**Seed metabolites in Brassica napus lacking all four BnaMYB52 homologs versus wild type**

Mature seeds of oilseed rape (cultivar Westar background) were compared between wild-type plants and knockout lines in which all four homologous copies of the MYB52 transcription factor gene were disrupted. MYB52 activates BAN, which encodes anthocyanidin reductase, the enzyme that makes the flavan-3-ol starter units of proanthocyanidins in the flavonoid pathway. Seed extracts were profiled with a targeted panel of phenylpropanoid and flavonoid standards.

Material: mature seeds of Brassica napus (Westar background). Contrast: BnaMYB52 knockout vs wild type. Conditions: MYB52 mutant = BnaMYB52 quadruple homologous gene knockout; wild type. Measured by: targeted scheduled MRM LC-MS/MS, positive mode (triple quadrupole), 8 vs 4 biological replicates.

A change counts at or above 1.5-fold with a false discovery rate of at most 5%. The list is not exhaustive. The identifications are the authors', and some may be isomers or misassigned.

Of 121 compounds compared, none was higher and 2 lower in “MYB52 mutant” than in “wild type”.

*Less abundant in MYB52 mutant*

| Molecule | Fold |
| --- | --- |
| Phenylalanine | 1.7-fold |
| Sinapaldehyde | 1.6-fold |

Phenylalanine and sinapaldehyde are lower in the knockout seeds. Phenylalanine is the entry substrate of the phenylpropanoid pathway, and sinapaldehyde is an intermediate on the branch toward sinapyl alcohol and related sinapate derivatives.